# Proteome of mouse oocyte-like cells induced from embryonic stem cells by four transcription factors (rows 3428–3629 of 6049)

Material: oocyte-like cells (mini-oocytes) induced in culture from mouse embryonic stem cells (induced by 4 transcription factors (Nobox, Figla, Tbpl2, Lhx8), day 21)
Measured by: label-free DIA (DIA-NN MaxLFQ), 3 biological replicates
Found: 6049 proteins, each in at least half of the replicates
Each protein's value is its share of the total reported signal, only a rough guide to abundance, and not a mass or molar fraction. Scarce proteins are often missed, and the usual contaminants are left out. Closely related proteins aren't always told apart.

Rps23 (Small ribosomal subunit protein uS12): 12 ppm; Vasp (Vasodilator-stimulated phosphoprotein): 12 ppm; Scrib (Protein scribble homolog): 12 ppm; Osbpl6 (Oxysterol-binding protein-related protein 6): 12 ppm; Klc3 (Kinesin light chain 3): 12 ppm; Dync2h1 (Cytoplasmic dynein 2 heavy chain 1): 12 ppm; Sh3gl3 (Endophilin-A3): 12 ppm; Ints2 (Integrator complex subunit 2): 12 ppm; Ankrd52 (Serine/threonine-protein phosphatase 6 regulatory ankyrin repeat subunit C): 12 ppm; Prkd1 (Serine/threonine-protein kinase D1): 12 ppm; Nsa2 (Ribosome biogenesis protein NSA2 homolog): 12 ppm; Smarca5 (SWI/SNF-related matrix-associated actin-dependent regulator of chromatin subfamily A member 5): 12 ppm; Nudt1 (Oxidized purine nucleoside triphosphate hydrolase): 12 ppm; Tm9sf5 (Transmembrane 9 superfamily member): 12 ppm; Mrs2 (Magnesium transporter MRS2 homolog, mitochondrial): 12 ppm; Ephb4 (Ephrin type-B receptor 4): 12 ppm; Nudt19 (Acyl-coenzyme A diphosphatase NUDT19): 12 ppm; Pot1b (Protection of telomeres protein 1): 12 ppm; Znf655 (Zinc finger protein 655): 12 ppm; Uba5 (Ubiquitin-like modifier-activating enzyme 5): 12 ppm; Ccdc51 (Mitochondrial potassium channel): 12 ppm; Baiap2l1 (BAR/IMD domain-containing adapter protein 2-like 1): 12 ppm; Vps37a (Vacuolar protein sorting-associated protein 37A): 12 ppm; Tti2 (TELO2-interacting protein 2): 12 ppm; Dock9 (Dedicator of cytokinesis protein 9): 12 ppm; Gclc (Glutamate--cysteine ligase catalytic subunit): 12 ppm; Pphln1 (Periphilin-1): 12 ppm; Hsd17b11 (Estradiol 17-beta-dehydrogenase 11): 12 ppm; Espl1 (Separin): 12 ppm.
Lrrc8e (Volume-regulated anion channel subunit LRRC8E): 12 ppm; Necap2 (Adaptin ear-binding coat-associated protein 2): 12 ppm; Klc4 (Kinesin light chain 4): 12 ppm; Pld6 (Mitochondrial cardiolipin hydrolase): 12 ppm; Gpd1l (Glycerol-3-phosphate dehydrogenase 1-like protein): 12 ppm; Acap2 (Arf-GAP with coiled-coil, ANK repeat and PH domain-containing protein 2): 12 ppm; Tamm41 (Phosphatidate cytidylyltransferase, mitochondrial): 12 ppm; Ttc19 (Tetratricopeptide repeat protein 19, mitochondrial): 12 ppm; Dtwd2 (tRNA-uridine aminocarboxypropyltransferase 2): 12 ppm; Man1b1 (Endoplasmic reticulum mannosyl-oligosaccharide 1,2-alpha-mannosidase): 12 ppm; Abcd1 (ATP-binding cassette sub-family D member 1): 12 ppm; Rcor3 (REST corepressor 3): 12 ppm; Sympk (Symplekin): 12 ppm; Lrr1 (Leucine-rich repeat protein 1): 12 ppm; Klhl11 (Kelch-like protein 11): 12 ppm; Rcl1 (RNA 3'-terminal phosphate cyclase-like protein): 12 ppm; Fcsk (L-fucose kinase): 12 ppm; Vamp4 (Vesicle-associated membrane protein 4): 12 ppm; Cux1 (Protein CASP): 12 ppm; Slc39a7 (Zinc transporter SLC39A7): 12 ppm; Nup85 (Nuclear pore complex protein Nup85): 12 ppm; Polr1d (DNA-directed RNA polymerases I and III subunit RPAC2): 12 ppm; Jag1 (Protein jagged-1): 12 ppm; Afg2b (ATPase family gene 2 protein homolog B): 12 ppm; Vps54 (Vacuolar protein sorting-associated protein 54): 12 ppm; Cfap36 (Cilia- and flagella-associated protein 36): 12 ppm; Utp4 (U3 small nucleolar RNA-associated protein 4 homolog): 12 ppm; Pcnt (Pericentrin): 12 ppm; Isyna1 (Inositol-3-phosphate synthase 1): 12 ppm.
Neil2 (Endonuclease 8-like 2): 12 ppm; Ppp2r1b (Protein phosphatase 2, regulatory subunit A, beta): 12 ppm; Metap1 (Methionine aminopeptidase 1): 12 ppm; Sfxn2 (Sideroflexin-2): 12 ppm; Nol9 (Polynucleotide 5'-hydroxyl-kinase NOL9): 12 ppm; Tmcc3 (Transmembrane and coiled-coil domain protein 3): 12 ppm; Prim2 (DNA primase large subunit): 12 ppm; Mrpl15 (Large ribosomal subunit protein uL15m): 12 ppm; Mrto4 (mRNA turnover protein 4 homolog): 12 ppm; Slc12a5 (Solute carrier family 12 member 5): 12 ppm; Tbc1d22b (TBC1 domain family, member 22B): 12 ppm; Pym1 (Partner of Y14 and mago): 12 ppm; Asap1 (Arf-GAP with SH3 domain, ANK repeat and PH domain-containing protein 1): 12 ppm; Unc5c (Netrin receptor UNC5C): 12 ppm; Zmym1 (Zinc finger, MYM domain containing 1): 12 ppm; Rrm2 (Ribonucleoside-diphosphate reductase subunit M2): 12 ppm; Add1 (Alpha-adducin): 12 ppm; Med23 (Mediator of RNA polymerase II transcription subunit 23): 12 ppm; Gtpbp6 (Putative GTP-binding protein 6): 12 ppm; Wwox (WW domain-containing oxidoreductase): 12 ppm; Khdrbs1 (KH domain-containing, RNA-binding, signal transduction-associated protein 1): 12 ppm; Itsn1 (Intersectin-1): 12 ppm; Ovca2 (Esterase OVCA2): 12 ppm; Mtor (Serine/threonine-protein kinase mTOR): 12 ppm; Sirt5 (NAD-dependent protein deacylase sirtuin-5, mitochondrial): 12 ppm; Ncapd2 (Condensin complex subunit 1): 12 ppm; Nedd4 (E3 ubiquitin-protein ligase NEDD4): 12 ppm; Pdha2 (Pyruvate dehydrogenase E1 component subunit alpha, testis-specific form, mitochondrial): 12 ppm; Sar1a (small monomeric GTPase): 12 ppm.
Ablim2 (Actin-binding LIM protein 2): 11 ppm; Mipep (Mitochondrial intermediate peptidase): 11 ppm; Ddx50 (ATP-dependent RNA helicase DDX50): 11 ppm; Nif3l1 (NIF3-like protein 1): 11 ppm; Katnb1 (Katanin p80 WD40 repeat-containing subunit B1): 11 ppm; Rab11fip4 (Rab11 family-interacting protein 4): 11 ppm; Galnt1 (Polypeptide N-acetylgalactosaminyltransferase 1): 11 ppm; Ehmt2 (Histone-lysine N-methyltransferase EHMT2): 11 ppm; Adck2 (Uncharacterized aarF domain-containing protein kinase 2): 11 ppm; Camk4 (Calcium/calmodulin-dependent protein kinase type IV): 11 ppm; Tacc1 (Transforming acidic coiled-coil-containing protein 1): 11 ppm; Ncbp2as2 (Ncbp2 antisense 2 (head to head)): 11 ppm; Eif2d (Eukaryotic translation initiation factor 2D): 11 ppm; Lsm12 (Protein LSM12): 11 ppm; Pals1 (Protein PALS1): 11 ppm; Cks2 (Cyclin-dependent kinases regulatory subunit 2): 11 ppm; Cers2 (Ceramide synthase 2): 11 ppm; Ints6 (Integrator complex subunit 6): 11 ppm; Sybu (Syntabulin): 11 ppm; Sike1 (Suppressor of IKBKE 1): 11 ppm; Als2 (Alsin): 11 ppm; Stxbp3 (Syntaxin-binding protein 3): 11 ppm; Lpcat2 (Lysophosphatidylcholine acyltransferase 2): 11 ppm; Gpsm1 (G-protein-signaling modulator 1): 11 ppm; Bend5 (BEN domain-containing protein 5): 11 ppm; Dhrs4 (Dehydrogenase/reductase SDR family member 4): 11 ppm; Txndc9 (Thioredoxin domain containing 9): 11 ppm; Pop5 (Ribonuclease P/MRP protein subunit POP5): 11 ppm; Txndc16 (Thioredoxin domain-containing protein 16): 11 ppm.
Rbm33 (RNA-binding protein 33): 11 ppm; Dhodh (Dihydroorotate dehydrogenase (quinone), mitochondrial): 11 ppm; Fsd1 (Fibronectin type III and SPRY domain-containing protein 1): 11 ppm; Cxxc1 (CXXC-type zinc finger protein 1): 11 ppm; Rbm10 (RNA-binding protein 10): 11 ppm; Chkb (Choline/ethanolamine kinase): 11 ppm; Fkbpl (FK506-binding protein-like): 11 ppm; Mast2 (Microtubule-associated serine/threonine-protein kinase 2): 11 ppm; Slc25a42 (Mitochondrial coenzyme A transporter SLC25A42): 11 ppm; Tm9sf3 (Transmembrane 9 superfamily member 3): 11 ppm; Mpp1 (55 kDa erythrocyte membrane protein): 11 ppm; Atxn7l3b (Ataxin-7-like protein 3B): 11 ppm; Ptar1 (Protein prenyltransferase alpha subunit repeat containing 1): 11 ppm; Ptpmt1 (Phosphatidylglycerophosphatase and protein-tyrosine phosphatase 1): 11 ppm; Foxo1 (Forkhead box protein O1): 11 ppm; Lamc2 (Laminin subunit gamma-2): 11 ppm; Map3k6 (mitogen-activated protein kinase kinase kinase): 11 ppm; Dhrs7b (Dehydrogenase/reductase SDR family member 7B): 11 ppm; Evi5 (Ecotropic viral integration site 5 protein): 11 ppm; Mrtfb (Myocardin-related transcription factor B): 11 ppm; Tsc22d4 (TSC22 domain family protein 4): 11 ppm; Unc119b (Protein unc-119 homolog B): 11 ppm; Taf6l (TAF6-like RNA polymerase II p300/CBP-associated factor-associated factor 65 kDa subunit 6L): 11 ppm; Cdk12 (Cyclin-dependent kinase 12): 11 ppm; Cdipt (CDP-diacylglycerol--inositol 3-phosphatidyltransferase): 11 ppm; Ripk2 (Receptor-interacting serine/threonine-protein kinase 2): 11 ppm; Crot (Peroxisomal carnitine O-octanoyltransferase): 11 ppm; Raver1 (Ribonucleoprotein PTB-binding 1): 11 ppm; Akap10 (A-kinase anchor protein 10, mitochondrial): 11 ppm.
Pin1rt1 (Peptidyl-prolyl cis-trans isomerase): 11 ppm; Ctr9 (RNA polymerase-associated protein CTR9 homolog): 11 ppm; Pdia5 (Protein disulfide-isomerase A5): 11 ppm; Rad54l2 (Helicase ARIP4): 11 ppm; Rfx1 (MHC class II regulatory factor RFX1): 11 ppm; Kdsr (3-ketodihydrosphingosine reductase): 11 ppm; Ddx47 (Probable ATP-dependent RNA helicase DDX47): 11 ppm; Ddx27 (Probable ATP-dependent RNA helicase DDX27): 11 ppm; Rnpep (Aminopeptidase B): 11 ppm; Dock7 (Dedicator of cytokinesis protein 7): 11 ppm; Ivns1abp (Influenza virus NS1A-binding protein homolog): 11 ppm; Polr1b (DNA-directed RNA polymerase I subunit RPA2): 11 ppm; Setx (Probable helicase senataxin): 11 ppm; Dalrd3 (DALR anticodon-binding domain-containing protein 3): 11 ppm; Ralgapa2 (Ral GTPase-activating protein subunit alpha-2): 11 ppm; Mrpl11 (Large ribosomal subunit protein uL11m): 11 ppm; Pkib (cAMP-dependent protein kinase inhibitor beta): 11 ppm; Taf8 (Transcription initiation factor TFIID subunit 8): 11 ppm; Sec14l1 (SEC14-like protein 1): 11 ppm; Hycc2 (Hyccin 2): 11 ppm; Otud7b (OTU domain-containing protein 7B): 11 ppm; Uckl1 (Uridine-cytidine kinase-like 1): 11 ppm; Mul1 (Mitochondrial ubiquitin ligase activator of NFKB 1): 11 ppm; Pyroxd1 (Pyridine nucleotide-disulfide oxidoreductase domain-containing protein 1): 11 ppm; Ptges2 (Prostaglandin E synthase 2): 11 ppm; Magt1 (Dolichyl-diphosphooligosaccharide--protein glycosyltransferase subunit MAGT1): 11 ppm; Sapcd2 (Suppressor APC domain-containing protein 2): 11 ppm; Prune2 (Protein prune homolog 2): 11 ppm; Anapc7 (Anaphase-promoting complex subunit 7): 11 ppm.
Carmil2 (Capping protein, Arp2/3 and myosin-I linker protein 2): 11 ppm; Kiaa1549 (UPF0606 protein KIAA1549): 11 ppm; Mcat (Malonyl-CoA-acyl carrier protein transacylase, mitochondrial): 11 ppm; Ecd (Protein ecdysoneless homolog): 11 ppm; Cep120 (Centrosomal protein of 120 kDa): 11 ppm; Riok2 (Serine/threonine-protein kinase RIO2): 11 ppm; Galc (Galactocerebrosidase): 11 ppm; Ranbp17 (Ran-binding protein 17): 11 ppm; Syne2 (Nesprin-2): 11 ppm; Bles03 (UPF0696 protein C11orf68 homolog): 11 ppm; Elp5 (Elongator complex protein 5): 11 ppm; Armt1 (Damage-control phosphatase ARMT1): 11 ppm; Suclg2 (Succinate--CoA ligase [GDP-forming] subunit beta, mitochondrial): 11 ppm; Bloc1s4 (Biogenesis of lysosome-related organelles complex 1 subunit 4): 11 ppm; Exd1 (piRNA biogenesis protein EXD1): 11 ppm; Spg11 (Spatacsin): 11 ppm; Rpgr (X-linked retinitis pigmentosa GTPase regulator): 11 ppm; Dnah8 (Dynein axonemal heavy chain 8): 11 ppm; Ctbp2 (C-terminal-binding protein 2): 11 ppm; Suclg1 (Succinate--CoA ligase [ADP/GDP-forming] subunit alpha, mitochondrial): 11 ppm; Dhx29 (ATP-dependent RNA helicase DHX29): 11 ppm; Snrnp70 (U1 small nuclear ribonucleoprotein 70 kDa): 11 ppm; Snx16 (Sorting nexin-16): 11 ppm; Sycp2l (Synaptonemal complex protein 2-like): 10 ppm; Wdr43 (WD repeat-containing protein 43): 10 ppm; Selenof (Selenoprotein F): 10 ppm; Nol11 (Nucleolar protein 11): 10 ppm; Lyset (Lysosomal enzyme trafficking factor): 10 ppm.